== Fgfr2 (Fibroblast growth factor receptor 2), Mus musculus [P21803] ==

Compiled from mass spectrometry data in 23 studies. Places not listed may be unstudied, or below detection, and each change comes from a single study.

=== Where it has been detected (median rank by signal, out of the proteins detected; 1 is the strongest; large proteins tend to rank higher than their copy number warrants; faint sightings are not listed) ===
• bronchoalveolar lavage fluid: no. 360 of 1100 (3 studies, 210 to 860)
• cerebrospinal fluid: no. 720 of 1900 (3 studies, 680 to 890)
• podocytes: no. 4000 of 7400 (1 study)
• lung: no. 4500 of 9100 (2 studies, 4300 to 4600)
• brain: no. 4900 of 8000 (4 studies, 3000 to 6400)
• kidney glomerulus: no. 5500 of 8800 (1 study)
• thoracic aorta: no. 5500 of 7900 (1 study)
• glomeruli: no. 6500 of 9700 (1 study)

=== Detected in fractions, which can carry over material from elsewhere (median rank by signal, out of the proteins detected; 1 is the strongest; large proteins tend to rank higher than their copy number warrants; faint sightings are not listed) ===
• striatum, synaptosomes: no. 1700 of 7800 (1 study)

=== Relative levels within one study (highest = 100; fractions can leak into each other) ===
• fractions of neural stem cells: nucleus 100, whole 81, cytosol 48
• fractions of 4T1 cells: small extracellular vesicles 100, motile vesicles 26, 2800 g pellet 25, large extracellular vesicles 20, down to blebbisomes 16

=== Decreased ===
• mouse embryonic fibroblasts with wild-type eIF2α (S/S); 200 nM halofuginone (5 h) vs untreated, in eIF2α S/S cells: 1.3x (n=2)
• matrix vesicles isolated from extracellular matrix of MC3T3-E1 mouse osteoblast cultures; day 21 vs day 7 of osteogenic differentiation: 2.1x (n=3)
• oocyte-like cells (mini-oocytes) induced in culture from mouse embryonic stem cells vs fully grown oocytes collected from ovaries of mice; 4F mini-oocytes (day 21) vs in vivo fully grown oocytes: quantified only in In vivo oocytes (n=3)
• oocyte-like cells (mini-oocytes) induced in culture from mouse embryonic stem cells vs fully grown oocytes collected from ovaries of mice; 8F mini-oocytes (day 21) vs in vivo fully grown oocytes: 2.3x (n=3)

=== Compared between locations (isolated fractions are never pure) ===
• extracellular vesicles from mouse 4T1 breast cancer cells; MoVes vs small EVs: 3.2x lower (n=3)
• Mus musculus; cTECs vs mTECs: 1.3x higher (n=3)
• mouse neural stem cells; nucleus vs cytosol: 2x higher (n=4)

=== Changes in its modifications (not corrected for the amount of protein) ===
• S452 phosphorylation (P21803): mouse NMuMG mammary epithelial cells stably expressing the indicated construct; full-length Fgfr2 overexpression vs GFP: quantified only in Fgfr2-FL (n=4)
• S452 phosphorylation (P21803): mouse NMuMG mammary epithelial cells stably expressing the indicated construct; Fgfr2 lacking exon 18 overexpression vs GFP: quantified only in Fgfr2-dE18 (n=4)
• S452 phosphorylation (P21803): mouse NMuMG mammary epithelial cells stably expressing the indicated construct; Fgfr2 lacking exon 18 vs full-length Fgfr2: 3.5x lower (n=4)
• S452 phosphorylation (P21803): mouse NMuMG mammary epithelial cells stably expressing the indicated construct; Fgfr2 lacking exon 18 fused to Bicc1 vs full-length Fgfr2 fused to Bicc1: 7x lower (n=3)
• S453 phosphorylation (P21803): mouse NMuMG mammary epithelial cells stably expressing the indicated construct; full-length Fgfr2 overexpression vs GFP: quantified only in Fgfr2-FL (n=4)
• S453 phosphorylation (P21803): mouse NMuMG mammary epithelial cells stably expressing the indicated construct; Fgfr2 lacking exon 18 overexpression vs GFP: quantified only in Fgfr2-dE18 (n=4)
• S453 phosphorylation (P21803): mouse NMuMG mammary epithelial cells stably expressing the indicated construct; Fgfr2 lacking exon 18 vs full-length Fgfr2: 2.6x lower (n=4)
• S453 phosphorylation (P21803): mouse NMuMG mammary epithelial cells stably expressing the indicated construct; Fgfr2 lacking exon 18 fused to Bicc1 vs full-length Fgfr2 fused to Bicc1: 2.4x lower (n=3)
• S587 phosphorylation (P21803): mouse NMuMG mammary epithelial cells stably expressing the indicated construct; full-length Fgfr2 overexpression vs GFP: quantified only in Fgfr2-FL (n=4)
• S587 phosphorylation (P21803): mouse NMuMG mammary epithelial cells stably expressing the indicated construct; Fgfr2 lacking exon 18 overexpression vs GFP: quantified only in Fgfr2-dE18 (n=4)
• S587 phosphorylation (P21803): mouse NMuMG mammary epithelial cells stably expressing the indicated construct; Fgfr2 lacking exon 18 fused to Bicc1 vs full-length Fgfr2 fused to Bicc1: 6.1x higher (n=3)
• T419 phosphorylation (P21803): mouse NMuMG mammary epithelial cells stably expressing the indicated construct; full-length Fgfr2 overexpression vs GFP: quantified only in Fgfr2-FL (n=4)
• T429 phosphorylation (P21803): mouse NMuMG mammary epithelial cells stably expressing the indicated construct; Fgfr2 lacking exon 18 overexpression vs GFP: quantified only in Fgfr2-dE18 (n=4)
• Y371 phosphotyrosine (Fgfr2-Bicc1-T2A-Puro): mouse NMuMG mammary epithelial cells stably expressing the indicated construct; Fgfr2 lacking exon 18 vs full-length Fgfr2: 3.5x lower (n=3)
• Y466 phosphorylation (P21803): mouse NMuMG mammary epithelial cells stably expressing the indicated construct; Fgfr2 lacking exon 18 overexpression vs GFP: quantified only in Fgfr2-dE18 (n=4)
• Y480 phosphotyrosine (Fgfr2-Bicc1-T2A-Puro): mouse NMuMG mammary epithelial cells stably expressing the indicated construct; Fgfr2 lacking exon 18 vs full-length Fgfr2: 2x lower (n=3)
• Y513 phosphotyrosine (Fgfr2-Bicc1-T2A-Puro): mouse NMuMG mammary epithelial cells stably expressing the indicated construct; Fgfr2 lacking exon 18 vs full-length Fgfr2: 2.5x lower (n=3)
• Y521 phosphotyrosine (Fgfr2-Bicc1-T2A-Puro): mouse NMuMG mammary epithelial cells stably expressing the indicated construct; Fgfr2 lacking exon 18 vs full-length Fgfr2: 2.7x lower (n=3)
• Y586 phosphorylation (P21803): mouse NMuMG mammary epithelial cells stably expressing the indicated construct; full-length Fgfr2 overexpression vs GFP: quantified only in Fgfr2-FL (n=4)
• Y586 phosphorylation (P21803): mouse NMuMG mammary epithelial cells stably expressing the indicated construct; Fgfr2 lacking exon 18 overexpression vs GFP: quantified only in Fgfr2-dE18 (n=4)
• Y586 phosphorylation (P21803): mouse NMuMG mammary epithelial cells stably expressing the indicated construct; Fgfr2 lacking exon 18 vs full-length Fgfr2: 2.3x higher (n=4)
• Y586 phosphorylation (P21803): mouse NMuMG mammary epithelial cells stably expressing the indicated construct; Fgfr2 lacking exon 18 fused to Bicc1 vs full-length Fgfr2 fused to Bicc1: 2.8x higher (n=3)
• Y588 phosphorylation (P21803): mouse NMuMG mammary epithelial cells stably expressing the indicated construct; full-length Fgfr2 overexpression vs GFP: quantified only in Fgfr2-FL (n=4)
• Y588 phosphorylation (P21803): mouse NMuMG mammary epithelial cells stably expressing the indicated construct; Fgfr2 lacking exon 18 overexpression vs GFP: quantified only in Fgfr2-dE18 (n=4)
• Y588 phosphorylation (P21803): mouse NMuMG mammary epithelial cells stably expressing the indicated construct; Fgfr2 lacking exon 18 vs full-length Fgfr2: 1.5x lower (n=4)
• Y588 phosphorylation (P21803): mouse NMuMG mammary epithelial cells stably expressing the indicated construct; Fgfr2 lacking exon 18 fused to Bicc1 vs full-length Fgfr2 fused to Bicc1: 2.5x higher (n=3)
• Y608 phosphorylation (P21803): mouse NMuMG mammary epithelial cells stably expressing the indicated construct; full-length Fgfr2 overexpression vs GFP: quantified only in Fgfr2-FL (n=4)
• Y638 phosphotyrosine (Fgfr2-Bicc1-T2A-Puro): mouse NMuMG mammary epithelial cells stably expressing the indicated construct; Fgfr2 lacking exon 18 vs full-length Fgfr2: 2x lower (n=3)
• Y656 phosphorylation (P21803): mouse NMuMG mammary epithelial cells stably expressing the indicated construct; full-length Fgfr2 overexpression vs GFP: quantified only in Fgfr2-FL (n=4)
• Y656 phosphorylation (P21803): mouse NMuMG mammary epithelial cells stably expressing the indicated construct; Fgfr2 lacking exon 18 overexpression vs GFP: quantified only in Fgfr2-dE18 (n=4)
• Y657 phosphorylation (P21803): mouse NMuMG mammary epithelial cells stably expressing the indicated construct; full-length Fgfr2 overexpression vs GFP: quantified only in Fgfr2-FL (n=4)
• Y657 phosphorylation (P21803): mouse NMuMG mammary epithelial cells stably expressing the indicated construct; Fgfr2 lacking exon 18 overexpression vs GFP: quantified only in Fgfr2-dE18 (n=4)
• Y657 phosphorylation (P21803): mouse NMuMG mammary epithelial cells stably expressing the indicated construct; Fgfr2 lacking exon 18 fused to Bicc1 vs full-length Fgfr2 fused to Bicc1: 1.7x higher (n=3)
• Y710 phosphotyrosine (Fgfr2-Bicc1-T2A-Puro): mouse NMuMG mammary epithelial cells stably expressing the indicated construct; Fgfr2 lacking exon 18 vs full-length Fgfr2: quantified only in Fgfr2-FL (n=3)
• Y717 phosphotyrosine (Fgfr2-Bicc1-T2A-Puro): mouse NMuMG mammary epithelial cells stably expressing the indicated construct; Fgfr2 lacking exon 18 vs full-length Fgfr2: quantified only in Fgfr2-FL (n=3)